**Caenorhabditis elegans CELE_F10C2.5 – alpha-1,2-Mannosidase**

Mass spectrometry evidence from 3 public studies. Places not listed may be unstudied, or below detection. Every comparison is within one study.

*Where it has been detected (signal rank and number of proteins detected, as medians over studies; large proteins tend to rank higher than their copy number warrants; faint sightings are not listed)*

• whole body — #980 of 5100 (2 studies, 260 to 1700)

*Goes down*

• UV-B (60 mJ/cm2, 6 h) vs mock treatment [whole L1 larvae of Caenorhabditis elegans (wild type N2)]: 1.8× (n=5)
• UV-B (60 mJ/cm2, 6 h) vs mock treatment [whole L1 larvae of Caenorhabditis elegans lin-52(n771) mutants]: 1.9× (n=5)
• adult day 12 vs adult day 2, both control RNAi [whole adult Caenorhabditis elegans worms fed E. coli HT115]: 2.3× (n=5)